Exosc3 (Exosome complex component RRP40) in Mus musculus [Q7TQK4]

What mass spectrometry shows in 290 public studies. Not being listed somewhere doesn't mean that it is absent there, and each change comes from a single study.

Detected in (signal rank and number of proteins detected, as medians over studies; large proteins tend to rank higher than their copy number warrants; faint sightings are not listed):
- induced regulatory T cells: #710 of 3800 (1 study)
- pluripotent stem cells: #1200 of 7000 (1 study)
- IMG microglial cells: #1400 of 7700 (2 studies)
- marginal zone B cells: #1400 of 4900 (1 study)
- splenic marginal zone B cells: #1400 of 4900 (1 study)
- spleen B cells: #1500 of 5900 (2 studies, 1500 to 1600)
- blood progenitor cells: #1900 of 8300 (1 study)
- CGR8 cells: #1600 of 6000 (1 study)
- naive CD8+ T cells: #1500 of 4700 (2 studies, 1400 to 1600)
- B cells: #1700 of 6000 (3 studies, 1700 to 2500)
- CD8+ T cells: #1800 of 6500 (14 studies, middle half 1300 to 2000)
- preCFU-E bone marrow progenitors: #1500 of 4400 (1 study)
- spinal cord stem cell cultures: #2000 of 7700 (1 study)
- spleen T cells: #1400 of 3300 (1 study)
- small cell lung cancer cells: #1900 of 5700 (1 study)
- macrophages: #1900 of 5500 (2 studies, 690 to 3100)
- B16-F10 cells: #2200 of 7400 (1 study)
- Hoxb8 progenitor cells: #1800 of 4800 (1 study)
- activated B cells: #2300 of 7800 (2 studies, 1800 to 2800)
- preMegE bone marrow progenitors: #1700 of 4200 (1 study)
- retinal progenitor cells: #1800 of 4700 (1 study)
- splenic CD4+ T cells: #1100 of 1700 (1 study)
- KPK cells: #1600 of 3700 (1 study)
- T cells: #2200 of 6800 (2 studies, 1900 to 2500)
- hepatoma cells: #2500 of 8600 (1 study)
- Th2 cells: #2300 of 7200 (2 studies, 1600 to 3100)
- mIMCD-3 cells: #2000 of 5100 (2 studies, 1800 to 2200)
- C2C12 cells: #2400 of 7200 (1 study)
- pancreatic cancer organoids: #2000 of 5100 (1 study)
- cytotoxic T cells: #2300 of 6600 (5 studies, 1500 to 2300)
- hematopoietic progenitor cells: #2300 of 6600 (1 study)
- peritoneal macrophages: #2300 of 6800 (1 study)
- fetal liver HSPCs: #1700 of 3800 (1 study)
- pancreatic epithelial cells: #2100 of 5400 (1 study)
- embryonic stem cells: #2000 of 4900 (23 studies, middle half 1700 to 2500)
- lineage-negative bone marrow cells: #1900 of 4000 (1 study)
- kidney medullary cells: #1900 of 4200 (1 study)
- CD4+ T cells: #2500 of 7100 (7 studies, 1600 to 3500)
- spleen: #2600 of 7500 (9 studies, middle half 2500 to 2900)
- pancreatic cancer cells: #2500 of 7100 (1 study)
- embryonic cerebral cortex: #2400 of 6200 (2 studies, 1700 to 3000)
- bone marrow pro/pre-B cells: #2000 of 4200 (1 study)
- neural stem cells: #2000 of 4000 (3 studies, 1800 to 2700)
- thymus: #2700 of 7800 (3 studies, 1800 to 3300)
- liver-recruited macrophages: #2100 of 4600 (1 study)
- KP-1 cells: #1900 of 3600 (1 study)
- natural killer cells: #2100 of 4600 (2 studies, 2000 to 2200)
- activated CD4+ T cells: #2200 of 4800 (1 study)
- muscle satellite cells: #1600 of 2700 (1 study)
- pre-B cells: #1700 of 3000 (2 studies, 1400 to 2000)
- gastruloids: #2300 of 5000 (1 study)
- CLU177 cells: #2100 of 4100 (1 study)
- dorsal root ganglion: #3000 of 8800 (2 studies, 2100 to 4000)
- LLC cells: #2400 of 5500 (1 study)
- hepatocytes: #2800 of 7100 (2 studies, 2600 to 2900)
- cultured microglia: #2800 of 7000 (1 study)
- blastocyst: #2200 of 4400 (3 studies, 1600 to 2700)
- embryonic fibroblasts: #2700 of 6400 (19 studies, middle half 2200 to 3300)
- lymph node T cells: #2800 of 7000 (1 study)
- head: #2600 of 5800 (1 study)
- naive CD4+ T cells: #2200 of 4200 (2 studies, 2000 to 2400)
- T-cell blasts: #2200 of 4100 (1 study)
- mammary tumor cells: #1800 of 2700 (1 study)
- ML-1 cells: #2900 of 7000 (1 study)
- embryo head: #3000 of 7400 (1 study)
- ovary: #3100 of 7900 (1 study)
- bEnd.3 cells: #2600 of 5300 (2 studies, 2500 to 2700)
- bone marrow-derived macrophages: #2900 of 6300 (5 studies, 2600 to 3700)
- spermatocytes: #3000 of 7000 (1 study)
- peritoneal mast cells: #2500 of 4700 (1 study)
- primary myoblasts: #2600 of 5000 (2 studies, 2500 to 2600)
- activated splenocytes: #2600 of 5000 (1 study)
- Pfa1 cells: #2300 of 4100 (1 study)
- γδT17 cells: #2900 of 6100 (1 study)
- lung adenocarcinoma cells: #2800 of 5500 (1 study)
- embryo: #2700 of 5400 (2 studies, 2400 to 3100)
- AML cells: #2800 of 5600 (1 study)
- colon: #3600 of 9400 (2 studies, 3400 to 3800)
- spermatogonia: #3200 of 7300 (1 study)
- LM3 cells: #2900 of 5800 (1 study)
- osteoclasts: #2200 of 3400 (1 study)
- BV-2 cells: #3000 of 6200 (3 studies, 1800 to 3400)
- colon epithelium (Mus musculus with Citrobacter rodentium): #3000 of 6300 (1 study)
- immortalized macrophages: #2700 of 4900 (1 study)
- MutuDC cells: #3100 of 6400 (1 study)
- Ba/F3 cells: #2700 of 4900 (3 studies, 1600 to 3000)
- Hepa 1-6 cells: #3000 of 6100 (2 studies, 2100 to 3900)
- paw skin: #3200 of 6900 (2 studies, 1700 to 4700)
- neocortex: #2800 of 5100 (1 study)
- fibroblasts: #3100 of 6400 (2 studies, 1900 to 4300)
- Th17 cells: #2600 of 4600 (2 studies, 1600 to 3600)
- gonadal white adipocytes: #3400 of 7600 (1 study)
- jejunum: #3400 of 7600 (2 studies, 3200 to 3700)
- glomerulus: #3400 of 7400 (2 studies, 2800 to 3900)
- Y1 cells: #2300 of 3400 (1 study)
- C2C12 myotubes: #2900 of 5300 (2 studies, 2100 to 3700)
- B16 cells: #3000 of 5600 (1 study)
- splenic red pulp macrophages: #3200 of 6400 (1 study)
- cancer-associated fibroblasts: #3000 of 5500 (1 study)
- muscle stem cells: #3000 of 5900 (2 studies, 2900 to 3200)
- bone marrow monocytes: #2600 of 4100 (1 study)
- GT1-7 cells: #2700 of 4200 (1 study)
- microglia: #3300 of 6300 (7 studies, 420 to 3600)
- spinal cord macrophages: #3800 of 8400 (1 study)
- cortical neurons: #3100 of 5500 (2 studies, 2800 to 3400)
- intestinal organoids: #3100 of 5300 (2 studies, 2900 to 3200)
- pericytes: #3000 of 5000 (1 study)
- AML12 cells: #2600 of 3900 (2 studies, 2500 to 2800)
- MII oocytes: #3100 of 5200 (2 studies, 3000 to 3100)
- thoracic aorta: #3800 of 7900 (1 study)
- peritoneal exudate cells: #2900 of 4700 (1 study)
- liver sinusoidal endothelial cells: #3500 of 6500 (1 study)
- primary neurons: #4100 of 9200 (1 study)
- RAW264.7 cells: #3100 of 5300 (3 studies, 2000 to 3500)
- Paneth cells: #2900 of 4600 (1 study)
- J774A.1 cells: #3300 of 5900 (1 study)
- round spermatids: #3400 of 6100 (2 studies, 3100 to 3700)
- immortalized bone marrow-derived macrophages: #3000 of 4800 (4 studies, 1800 to 3500)
- late 1-cell embryo: #3200 of 5200 (2 studies, 2700 to 3700)
- testis: #4100 of 8600 (3 studies, 2600 to 5600)
- bone marrow neutrophils: #2900 of 4200 (1 study)
- calvarial osteoblasts: #3100 of 4800 (1 study)
- neural retina: #3500 of 6200 (2 studies, 3100 to 4000)
- heart: #3200 of 4900 (1 study)
- NIH-3T3 cells: #3400 of 5700 (5 studies, 2700 to 3900)
- colon epithelial cells: #3800 of 6800 (3 studies, 2200 to 4200)
- retina: #3900 of 7500 (2 studies, 2600 to 5300)
- Paneth cells (Mus musculus with Salmonella enterica): #3100 of 4600 (1 study)
- lung: #4100 of 7400 (4 studies, 3300 to 4900)
- N9 microglia: #3800 of 6300 (1 study)
- NSC-34 cells: #3800 of 6300 (1 study)
- somites: #4200 of 7500 (1 study)
- E0771 cells: #3800 of 6000 (1 study)
- bone marrow inflammatory monocytes: #4000 of 6700 (1 study)
- liver: #4100 of 7000 (19 studies, middle half 3600 to 4800)
- lung fibroblasts: #4100 of 7100 (1 study)
- preosteoclasts: #3700 of 5600 (1 study)
- pancreas: #4200 of 7400 (2 studies, 3900 to 4600)
- anterior presomitic mesoderm: #4300 of 7500 (1 study)
- ileum: #3900 of 6100 (1 study)
- small intestine: #4100 of 6900 (1 study)
- Neuro-2a cells: #4100 of 6900 (3 studies, 1700 to 4600)
- distal colon: #3900 of 6000 (1 study)
- epididymal white adipose tissue: #4100 of 6700 (2 studies, 4000 to 4300)
- kidney: #4400 of 7700 (4 studies, 4200 to 5100)
- BMA3.1A7 cells: #3800 of 5500 (1 study)
- proximal colon: #3900 of 5900 (1 study)
- visceral adipose tissue: #4700 of 8700 (1 study)
- subcutaneous adipose tissue: #4700 of 8700 (1 study)
- intestinal epithelial cells: #4400 of 7300 (1 study)
- astrocytes: #4400 of 6800 (2 studies, 4200 to 4600)
- pancreatic islets: #4900 of 8500 (2 studies, 4500 to 5200)
- posterior presomitic mesoderm: #4600 of 7400 (1 study)
- brown adipose tissue: #4700 of 7900 (1 study)
- forebrain: #4600 of 7600 (1 study)
- blood myeloid cells: #4200 of 6000 (1 study)
- neuroblastoma tumor: #5000 of 8200 (2 studies, 4300 to 5700)
- mast cells: #4600 of 6600 (1 study)
- brain endothelial cells: #4900 of 7200 (1 study)
- MIN6 cells: #5600 of 8300 (1 study)
- glomeruli: #6500 of 9700 (1 study)

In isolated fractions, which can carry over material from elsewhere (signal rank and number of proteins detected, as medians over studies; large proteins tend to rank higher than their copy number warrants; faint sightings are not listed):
- C2C12 cells, nucleus: #610 of 5800 (1 study)
- embryonic stem cells, nucleus: #730 of 6700 (1 study)
- embryonic fibroblasts, chromatin gradient fraction 2: #570 of 1900 (1 study)
- embryonic stem cells, chromatin: #2000 of 7900 (1 study)
- bone marrow, membranes: #2500 of 8900 (1 study)
- brain microvessels, microvascular fragments: #2600 of 9100 (1 study)

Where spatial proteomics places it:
- nucleus: RAW264.7 cells
- nucleus, non-chromatin: E14TG2a cells

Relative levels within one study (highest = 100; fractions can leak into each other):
- blastocyst 100, morula 57, 8-cell embryo 47, late 1-cell embryo 45, down to MII oocytes 33
- microglia 100, BV-2 cells 63, cultured microglia 29
- paw skin 100, dorsal root ganglion 77

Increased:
- sorafenib vs DMSO — C2C12 mouse myotubes — 1.6-fold (n=3)
- osmotic stress (sucrose 450 mosm/L, 24 h) vs control medium, both Bpgm knockdown — mouse embryonic fibroblast (MEF) cells — 1.8-fold (n=5)
- 24 h activation with anti-CD3/CD28 vs resting, young mice — naive CD4+ T cells purified from spleens of mice — 2.3-fold (n=3)
- rod-specific Vhl knockout vs control — outer nuclear layer of retinas from 2.5-month-old mice — 2.2-fold (n=6)

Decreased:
- anti-CD40 + IL-4 (40 h) vs naive — B cells purified from lymph nodes of adult C57BL/6 mice — 1.8-fold (n=3)
- anti-IgM + IL-4 (40 h) vs naive — B cells purified from lymph nodes of adult C57BL/6 mice — 1.8-fold (n=3)
- Compound 27 Elovl1 inhibitor (5 days) vs vehicle — cytoplasmic fraction of bone marrow cells from INR leukemic mice co-cultured with bone marrow endothelial cells — 1.5-fold (n=3)
- C. rodentium-attached vs non-attached cells, wild-type infection at 6 dpi — EpCAM+ colonic epithelial cells sorted from distal colon of C57BL/6 mice — 1.5-fold (n=3)
- C. rodentium-attached vs non-attached cells, CRM12 infection at 6 dpi — EpCAM+ colonic epithelial cells sorted from distal colon of C57BL/6 mice — 1.4-fold (n=3)
- 2i + LIF medium vs serum + LIF medium — chromatin purified by SPACE from 46C mouse embryonic stem cells — 1.5-fold (n=2)
- day 4 neutrophils vs day 0 progenitors, control cells — neutrophils differentiated from mouse Hoxb8 cells for 4 days vs mouse Hoxb8 cell-derived progenitors, before differentiation — 2.4-fold (n=3)
- 4 weeks vs 1 week of age — kidney of C57BL/6J mice — 1.8-fold (n=10)
- hepatocyte Tsc1 knockout with RagA GTP vs wild type — livers of adult female mice after 24 h fasting — 1.3-fold (n=4)
- IFN-γ activation vs resting — phagosomes isolated from RAW264.7 mouse macrophages — 2-fold (n=3)
- cold (5 °C) vs thermoneutral (30 °C), 3 weeks — subcutaneous white adipose tissue of male C57BL/6J mice — 1.5-fold (n=5)

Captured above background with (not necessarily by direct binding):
- mTurbo-RBM7 (10 min biotin) vs untagged cells (10 min biotin) — streptavidin pull-downs from mouse embryonic stem cells — quantified only in RBM7 10 min (n=3)
- DIS3L-GFP pull-down vs wild-type mock pull-down — anti-GFP pull-downs from liver of Dis3l-GFP knock-in mice and wild-type mice — quantified only in Liver DIS3L-GFP (n=2)

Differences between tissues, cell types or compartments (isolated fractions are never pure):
- dorsal spinal cord vs dorsal root ganglia — Mus musculus — quantified only in DRG (n=6)
- kidney vs liver, ZT4 — Mus musculus nuclear extract — 1.7-fold lower (n=3)
- kidney vs liver, ZT7 — Mus musculus nuclear extract — 1.8-fold lower (n=3)
- lung vs liver, ZT7 — Mus musculus nuclear extract — 2.4-fold lower (n=3)
- exosomes vs parental cell lysate — Mus musculus T-cell blasts — 2.6-fold lower (n=3)